**Pseudomonas aeruginosa Alcohol dehydrogenase (Zn-dependent) (PA2119)**

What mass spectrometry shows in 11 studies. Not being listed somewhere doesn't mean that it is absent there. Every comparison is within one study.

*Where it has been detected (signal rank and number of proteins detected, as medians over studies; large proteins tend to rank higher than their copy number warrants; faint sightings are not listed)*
- cultured cells (Pseudomonas aeruginosa with Pseudomonas phage WCHPA-P1) — rank 950 of 3400 (1 study)
- cultured cells — rank 1100 of 2500 (8 studies, middle half 540 to 1400)
- intracellular in epithelial cells (Pseudomonas aeruginosa with Homo sapiens) — rank 1500 of 4200 (1 study)
- cultured cells (Pseudomonas aeruginosa with Pseudomonas phage phiKZ) — rank 1700 of 3000 (2 studies, 1600 to 1700)

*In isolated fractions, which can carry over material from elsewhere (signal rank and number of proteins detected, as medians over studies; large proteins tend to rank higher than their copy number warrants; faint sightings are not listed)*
- cultured cells, extracellular vesicles — rank 510 of 1800 (1 study)